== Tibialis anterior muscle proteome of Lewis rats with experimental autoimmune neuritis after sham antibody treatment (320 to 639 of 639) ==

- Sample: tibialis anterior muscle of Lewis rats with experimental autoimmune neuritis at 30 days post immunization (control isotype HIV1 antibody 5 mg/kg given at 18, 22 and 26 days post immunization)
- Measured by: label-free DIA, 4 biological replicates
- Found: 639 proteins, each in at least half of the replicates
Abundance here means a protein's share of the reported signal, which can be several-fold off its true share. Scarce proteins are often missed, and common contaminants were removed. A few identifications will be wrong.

rank	gene	protein	share (ppm)
320	Grhpr	Glyoxylate reductase/hydroxypyruvate reductase	120
321	Tmem38a	Trimeric intracellular cation channel type A	120
322	Rpl10a	Large ribosomal subunit protein uL1	110
323	Lamb2	Laminin subunit beta-2	110
324	Hrc	Histidine rich calcium binding protein	110
325	Cp	Ceruloplasmin	110
326	Lamc1	Laminin subunit gamma 1	110
327	Ndufs8	NADH dehydrogenase [ubiquinone] iron-sulfur protein 8, mitochondrial	110
328	Rps16	Small ribosomal subunit protein uS9	110
329	Stbd1	Starch-binding domain-containing protein 1	110
330	Atp1a1	Sodium/potassium-transporting ATPase subunit alpha-1	110
331	Rpl26	Large ribosomal subunit protein uL24	110
332	Ech1	Delta(3,5)-Delta(2,4)-dienoyl-CoA isomerase, mitochondrial	110
333	Aldh9a1	4-trimethylaminobutyraldehyde dehydrogenase	110
334	Rpl15	Large ribosomal subunit protein eL15	110
335	Cavin1	Caveolae-associated protein 1	110
336	Sar1b	Small COPII coat GTPase SAR1B	110
337	Sh3bgr	SH3 domain binding glutamate-rich protein	110
338	Pbxip1	Pre-B-cell leukemia transcription factor-interacting protein 1	110
339	Pdia3	Protein disulfide-isomerase A3	110
340	Gbe1	1,4-alpha-glucan branching enzyme	110
341	Vdac3	Non-selective voltage-gated ion channel VDAC3	110
342	Capn1	Calpain-1 catalytic subunit	110
343	Prdx5	Peroxiredoxin-5, mitochondrial	100
344	Acot2	Acyl-coenzyme A thioesterase 2, mitochondrial	100
345	Dysf	Dysferlin	100
346	Psma1	Proteasome subunit alpha type-1	100
347	Hnrnpa2b1	Heterogeneous nuclear ribonucleoproteins A2/B1	100
348	Rps25	Small ribosomal subunit protein eS25	100
349	Vapa	Vesicle-associated membrane protein-associated protein A	100
350	Anxa2	Annexin A2	100
351	Rps11	Small ribosomal subunit protein uS17	100
352	Asph	Asph protein	100
353	Speg	Striated muscle-specific serine/threonine-protein kinase	99
354	Mtch2	Mitochondrial carrier 2	98
355	Gsto1	Glutathione S-transferase omega-1	97
356	Acsl1	Long-chain-fatty-acid--CoA ligase 1	97
357	Lmnb1	Lamin B1	95
358	Rpl14	Large ribosomal subunit protein eL14	95
359	A1bg	Alpha-1B-glycoprotein	94
360	Dmd	Dystrophin	94
361	Glud1	Glutamate dehydrogenase 1, mitochondrial	94
362	Gsn	Gelsolin	93
363	Cdnf	Cerebral dopamine neurotrophic factor	92
364	P4hb	Protein disulfide-isomerase	92
365	Casq2	Calsequestrin-2	90
366	Fau	Small ribosomal subunit protein eS30	90
367	Rps6	Small ribosomal subunit protein eS6	90
368	Stac3	SH3 and cysteine rich domain 3	89
369	Vcl	Vinculin	89
370	Mapk1	Mitogen-activated protein kinase 1	89
371	Lama2	Laminin subunit alpha 2	88
372	Thbs4	Thrombospondin-4	88
373	Ldhb	L-lactate dehydrogenase B chain	88
374	Ndufa9	NADH dehydrogenase [ubiquinone] 1 alpha subcomplex subunit 9, mitochondrial	87
375	Cpa3	Mast cell carboxypeptidase A	87
376	Plin4	Perilipin 4	87
377	Cdh13	Cadherin 13	86
378	Prkar1a	cAMP-dependent protein kinase type I-alpha regulatory subunit	86
379	Camk2a	Calcium/calmodulin-dependent protein kinase type II subunit alpha	84
380	LOC120103152	Cytochrome c oxidase subunit 6B1	84
381	Ndufb9	NADH dehydrogenase [ubiquinone] 1 beta subcomplex subunit 9	84
382	Cct2	T-complex protein 1 subunit beta	84
383	Aldh1l1	Cytosolic 10-formyltetrahydrofolate dehydrogenase	83
384	Aldh2	Aldehyde dehydrogenase, mitochondrial	83
385	Rnh1	Ribonuclease inhibitor	83
386	Mt-nd5	NADH-ubiquinone oxidoreductase chain 5	83
387	Adsl	Adenylosuccinate lyase	83
388	Ndufa8	NADH dehydrogenase [ubiquinone] 1 alpha subcomplex subunit 8	83
389	Mtdh	Protein LYRIC	82
390	Ran/Rasl2-9	GTP-binding nuclear protein Ran	82
391	Ptpn11	Tyrosine-protein phosphatase non-receptor type 11	81
392	Aldh4a1	Delta-1-pyrroline-5-carboxylate dehydrogenase, mitochondrial	80
393	Psmb7	Proteasome subunit beta type-7	80
394	Ola1	Obg-like ATPase 1	80
395	Macroh2a1	Core histone macro-H2A.1	80
396	Aifm1	Apoptosis-inducing factor 1, mitochondrial	80
397	Echs1	Enoyl-CoA hydratase, mitochondrial	80
398	Fbp2	Fructose-1,6-bisphosphatase isozyme 2	79
399	Eif4b	Eukaryotic translation initiation factor 4B	79
400	Npepps	Aminopeptidase	79
401	Rpl7a	Large ribosomal subunit protein eL8	79
402	Decr1	2,4-dienoyl-CoA reductase [(3E)-enoyl-CoA-producing], mitochondrial	79
403	Prkar2a	cAMP-dependent protein kinase type II-alpha regulatory subunit	79
404	Acot13	Acyl-CoA thioesterase 13	78
405	Crat	Carnitine O-acetyltransferase	77
406	Gpd2	Glycerol-3-phosphate dehydrogenase, mitochondrial	77
407	Rpl35a	Large ribosomal subunit protein eL33	77
408	Col15a1	Collagen type XV alpha 1 chain	77
409	Atl2	Atlastin GTPase 2	77
410	Ppp1r3a	Protein phosphatase 1, regulatory subunit 3A	76
411	Kpnb1	Karyopherin subunit beta 1	75
412	Ahsg	Alpha-2-HS-glycoprotein	74
413	Cct5	T-complex protein 1 subunit epsilon	74
414	Mdp1	Magnesium-dependent phosphatase 1	74
415	Serpinf1	Serine (Or cysteine) peptidase inhibitor, clade F, member 1	74
416	Elob	Elongin-B	74
417	Smtnl1	Smoothelin-like 1	74
418	Naca	Nascent polypeptide associated complex subunit alpha	73
419	Hsd17b10	3-hydroxyacyl-CoA dehydrogenase type-2	73
420	Ahcy	Adenosylhomocysteinase	72
421	Ndufa7	NADH dehydrogenase [ubiquinone] 1 alpha subcomplex subunit 7	72
422	Rps19	Small ribosomal subunit protein eS19	72
423	Cand2	Cullin-associated NEDD8-dissociated protein 2	72
424	Anxa5	Annexin A5	72
425	Rps20	Small ribosomal subunit protein uS10	72
426	Rplp2	Large ribosomal subunit protein P2	71
427	Dync1h1	Cytoplasmic dynein 1 heavy chain 1	71
428	Bag3		71
429	Fkbp3	peptidylprolyl isomerase	71
430	Dnm1l	Dynamin-1-like protein	70
431	Gars1	Glycine--tRNA ligase	70
432	Sgca	Sarcoglycan, alpha	69
433	Tcp1	T-complex protein 1 subunit alpha	69
434	Psmb4	Proteasome subunit beta type-4	69
435	Rack1	Small ribosomal subunit protein RACK1	69
436	Hsp90b1	Endoplasmin	68
437	Pcca	Propionyl-CoA carboxylase alpha chain, mitochondrial	68
438	Ehd2	EH domain-containing protein 2	68
439	Ddost	Dolichyl-diphosphooligosaccharide--protein glycosyltransferase 48 kDa subunit	68
440	Bckdha	2-oxoisovalerate dehydrogenase subunit alpha, mitochondrial	68
441	Uba1	Ubiquitin-like modifier-activating enzyme 1	66
442	Ppp3ca	Protein phosphatase 3 catalytic subunit alpha	66
443	Camk2b	calcium/calmodulin-dependent protein kinase	66
444	Eef1g	Elongation factor 1-gamma	66
445	Lnpk	Endoplasmic reticulum junction formation protein lunapark	66
446	Gpd1l	Glycerol-3-phosphate dehydrogenase	65
447	Rpl17	Large ribosomal subunit protein uL22	65
448	Fxr1	RNA-binding protein FXR1	63
449	Tuba1a/Tuba1c/Tuba1b	Tubulin alpha-1A chain	62
450	Cct3	T-complex protein 1 subunit gamma	62
451	Hspa1a/Hspa1b	Heat shock 70 kDa protein 1A	61
452	Col4a2	Collagen type IV alpha 2 chain	60
453	Slc25a20	Mitochondrial carnitine/acylcarnitine carrier protein	60
454	Cps1	Carbamoyl-phosphate synthase [ammonia], mitochondrial	60
455	Cmbl	Carboxymethylenebutenolidase homolog	60
456	Ddx39a/Ddx39b	ATP-dependent RNA helicase DDX39A	60
457	A1m	Alpha-1-macroglobulin	59
458	Arl6ip5	PRA1 family protein 3	58
459	Map1	T-kininogen 1	58
460	Dpt	Dermatopontin	58
461	Dnpep	Aspartyl aminopeptidase	58
462	Bgn	Biglycan	58
463	Rps4x	Small ribosomal subunit protein eS4	57
464	Phospho1	Phosphoethanolamine/phosphocholine phosphatase 1	57
465	Actr1a	Alpha-centractin	57
466	Msn	Moesin	57
467	Lonp1	Lon protease homolog, mitochondrial	56
468	Psma4	Proteasome subunit alpha type-4	56
469	Tom1	Target of myb1 homolog (Chicken)	56
470	Esd	S-formylglutathione hydrolase	56
471	Rpl27a	Large ribosomal subunit protein uL15	56
472	Synpo	Synaptopodin	55
473	Cisd1	CDGSH iron-sulfur domain-containing protein 1	55
474	Pa2g4	Proliferation-associated protein 2G4	54
475	Rps2	Small ribosomal subunit protein uS5	54
476	Phka1	Phosphorylase b kinase regulatory subunit alpha, skeletal muscle isoform	54
477	Me3	Malic enzyme	53
478	Rlc-a/Myl12b	Myosin regulatory light chain RLC-A	53
479	Rac1	Ras-related C3 botulinum toxin substrate 1	53
480	Ssbp1	Single-stranded DNA-binding protein, mitochondrial	53
481	Ahnak	AHNAK nucleoprotein	53
482	Ppia	Peptidyl-prolyl cis-trans isomerase A	53
483	Eif5a	Eukaryotic translation initiation factor 5A-1	52
484	Rpl3l	Ribosomal protein L3-like	52
485	Dpysl2	Dihydropyrimidinase-related protein 2	52
486	Lap3	Cytosol aminopeptidase	52
487	Psmc5	26S proteasome regulatory subunit 8	52
488	Hsdl2	Hydroxysteroid dehydrogenase-like protein 2	52
489	Nsfl1c	NSFL1 cofactor p47	51
490	Rab11b	Ras-related protein Rab-11B	51
491	Smpx	Small muscular protein	51
492	Lmod3	Leiomodin 3	50
493	Psma5	Proteasome subunit alpha type-5	50
494	Rars1	Arginine--tRNA ligase, cytoplasmic	50
495	Cbr1	Carbonyl reductase [NADPH] 1	50
496	Sntb1	Syntrophin, beta 1	49
497	Carnmt1	Carnosine N-methyltransferase	49
498	Pgls	6-phosphogluconolactonase	48
499	Impa1	Inositol monophosphatase 1	48
500	Ak2	Adenylate kinase 2, mitochondrial	48
501	Eif4g1	Eukaryotic translation initiation factor 4 gamma 1	48
502	Rap1a/Rap1b	Ras-related protein Rap-1A	47
503	Rpl11	Large ribosomal subunit protein uL5	47
504	Rps8	Small ribosomal subunit protein eS8	46
505	Acads	Short-chain specific acyl-CoA dehydrogenase, mitochondrial	46
506	Sbk2	Serine/threonine-protein kinase SBK2	46
507	Rpl4	Large ribosomal subunit protein uL4	46
508	Lamb1	Laminin subunit beta 1	46
509	Tnnc1	Troponin C, slow skeletal and cardiac muscles	45
510	Sgcg	Gamma-sarcoglycan	45
511	Slc25a3	Solute carrier family 25 member 3	45
512	Txnl1	Thioredoxin-like protein 1	44
513	Atp6v1a	H(+)-transporting two-sector ATPase	44
514	Eif2s1	Eukaryotic translation initiation factor 2 subunit 1	44
515	Hk2	Hexokinase-2	44
516	Cops8	COP9 signalosome complex subunit 8	44
517	Cox7a2l	Cytochrome c oxidase subunit 7A2 like	44
518	Ndufb3	NADH dehydrogenase [ubiquinone] 1 beta subcomplex subunit 3	43
519	Eif3j	Eukaryotic translation initiation factor 3 subunit J	43
520	Gstm7	Glutathione S-transferase	43
521	Tmem11	Transmembrane protein 11, mitochondrial	43
522	Rps3	Small ribosomal subunit protein uS3	43
523	Cct7	T-complex protein 1 subunit eta	43
524	Cndp2	Cytosolic non-specific dipeptidase	42
525	Rdx	Radixin	42
526	Fth1	Ferritin heavy chain	42
527	Pccb	Propionyl-CoA carboxylase beta chain, mitochondrial	42
528	Blvrb		42
529	Rpl24	Large ribosomal subunit protein eL24	42
530	Sptan1	Spectrin alpha chain, non-erythrocytic 1	42
531	Q642A4	UPF0598 protein C8orf82 homolog	42
532	Cacna1s	Voltage-dependent L-type calcium channel subunit alpha-1S	41
533	Coro6	Coronin-6	41
534	Lrpprc	Leucine-rich PPR motif-containing protein, mitochondrial	41
535	Eml1	Echinoderm microtubule-associated protein-like 1	41
536	Sptbn1	Spectrin beta chain	41
537	Capn2	Calpain-2 catalytic subunit	40
538	Ddb1	DNA damage-binding protein 1	40
539	Obscn		39
540	Rps27l	Small ribosomal subunit protein eS27-like	39
541	Coq7	NADPH-dependent 3-demethoxyubiquinone 3-hydroxylase, mitochondrial	39
542	Fam162a	Protein FAM162A	39
543	Dusp3	Dual specificity protein phosphatase	38
544	Pmm2	Phosphomannomutase	38
545	Rpl5	Large ribosomal subunit protein uL18	38
546	Cd36	Platelet glycoprotein 4	37
547	Acsl6	Long-chain-fatty-acid--CoA ligase 6	37
548	Usp5	Ubiquitin carboxyl-terminal hydrolase	37
549	Mthfd1	C-1-tetrahydrofolate synthase, cytoplasmic	37
550	Cct8	T-complex protein 1 subunit theta	37
551	Gnb2	Guanine nucleotide-binding protein G(I)/G(S)/G(T) subunit beta-2	36
552	Mbp	Myelin basic protein	36
553	Cul5	Cullin-5	36
554	Fahd2a	Oxaloacetate tautomerase Fahd2a, mitochondrial	36
555	C3	Complement C3	35
556	Thop1	Thimet oligopeptidase	35
557	Cat	Catalase	35
558	Psma6	Proteasome subunit alpha type-6	34
559	Etfdh	Electron transfer flavoprotein-ubiquinone oxidoreductase, mitochondrial	33
560	Oxct1	Succinyl-CoA:3-ketoacid coenzyme A transferase 1, mitochondrial	33
561	Cmya5	Cardiomyopathy associated 5	32
562	Rabggta	Geranylgeranyl transferase type-2 subunit alpha	32
563	Cops4	COP9 signalosome complex subunit 4	31
564	Col3a1	Collagen alpha-1(III) chain	31
565	Aldh5a1	Succinate-semialdehyde dehydrogenase, mitochondrial	31
566	Glul	Glutamine synthetase	30
567	Map2k3	mitogen-activated protein kinase kinase	30
568	Afg3l2	AFG3 like matrix AAA peptidase subunit 2	30
569	Rab10	Ras-related protein Rab-10	30
570	Aars1	Alanine--tRNA ligase, cytoplasmic	29
571	Ppib	Peptidyl-prolyl cis-trans isomerase B	29
572	Stip1	Stress-induced-phosphoprotein 1	29
573	Rps5	Small ribosomal subunit protein uS7	29
574	Cap2	Adenylyl cyclase-associated protein 2	29
575	Mlip	Muscular LMNA-interacting protein	28
576	Pgrmc2	Membrane-associated progesterone receptor component 2	28
577	Cse1l	Exportin-2	28
578	Rps7	Small ribosomal subunit protein eS7	28
579	Rtcb	RNA-splicing ligase RtcB homolog	28
580	Col4a1	Collagen type IV alpha 1 chain	28
581	Cdv3	Protein CDV3 homolog	28
582	Aco1	Cytoplasmic aconitate hydratase	27
583	Rab7a	Ras-related protein Rab-7a	27
584	Ywhaz	14-3-3 protein zeta/delta	27
585	Psma3	Proteasome subunit alpha type-3	27
586	Abca8a	ATP-binding cassette, subfamily A (ABC1), member 8a	27
587	Shmt2	Serine hydroxymethyltransferase	27
588	Farsb	Phenylalanine--tRNA ligase beta subunit	26
589	Mccc2	Methylcrotonoyl-CoA carboxylase beta chain, mitochondrial	26
590	Psma7	Proteasome subunit alpha type-7	26
591	Tgfbi	Transforming growth factor-beta-induced protein ig-h3	25
592	Pfn1	Profilin-1	25
593	Nid2	Nidogen-2	25
594	Paics	Bifunctional phosphoribosylaminoimidazole carboxylase/phosphoribosylaminoimidazole succinocarboxamide synthetase	25
595	Pdp1	[Pyruvate dehydrogenase [acetyl-transferring]]-phosphatase 1, mitochondrial	23
596	Coq3	Ubiquinone biosynthesis O-methyltransferase, mitochondrial	23
597	Dtna	Dystrobrevin	23
598	St13	Hsc70-interacting protein	23
599	Pcbp2	Pcbp2 protein	23
600	Adh5	Alcohol dehydrogenase class-3	22
601	Psmd4		22
602	Copa	Coatomer subunit alpha	22
603	Ppp1cb	Serine/threonine-protein phosphatase PP1-beta catalytic subunit	22
604	Ptgr2	Prostaglandin reductase 2	22
605	Rpl34	Large ribosomal subunit protein eL34	21
606	Sgcd	Sarcoglycan, delta	20
607	Rpl36		20
608	Hibadh	3-hydroxyisobutyrate dehydrogenase, mitochondrial	20
609	Lmcd1	LIM and cysteine-rich domains 1	20
610	Pdpr	Pyruvate dehydrogenase phosphatase regulatory subunit	20
611	Anxa1	Annexin A1	20
612	Psmc6	Proteasome 26S subunit, ATPase 6	19
613	Sh3glb1	Endophilin-B1	18
614	Eef1b2	Elongation factor 1-beta	18
615	Unc45b		18
616	Gpx4	Phospholipid hydroperoxide glutathione peroxidase	17
617	Prep	Prolyl endopeptidase	17
618	Rpl23a	Large ribosomal subunit protein uL23	17
619	Pabpc4	Polyadenylate-binding protein	16
620	Pura	Transcriptional activator protein Pur-alpha	16
621	Hars1	Histidine--tRNA ligase, cytoplasmic	15
622	Atp6v1b2	V-type proton ATPase subunit B, brain isoform	15
623	Nomo1	Nodal modulator 1	15
624	Sptb	Spectrin beta chain	13
625	Tcap		13
626	Ppm1b	Protein phosphatase 1B	12
627	Pcyt2	Ethanolamine-phosphate cytidylyltransferase	11
628	Hnrnpk	Heterogeneous nuclear ribonucleoprotein K	11
629	Atp5if1	ATPase inhibitor, mitochondrial	10
630	Gpx1	Glutathione peroxidase 1	9.9
631	Mccc1	Methylcrotonoyl-CoA carboxylase subunit alpha, mitochondrial	8.7
632	Cap1	Adenylyl cyclase-associated protein 1	8.7
633	Tgm2	Protein-glutamine gamma-glutamyltransferase 2	7.4
634	Pecr	Peroxisomal trans-2-enoyl-CoA reductase	6.7
635	Pepd	Xaa-Pro dipeptidase	5.7
636	Palld	Palladin	5.4
637	Aoc3	Amine oxidase [copper-containing] 3	4.1
638	Pycr3	Pyrroline-5-carboxylate reductase 3	3.8
639	Tmsb4x	Thymosin beta-4	3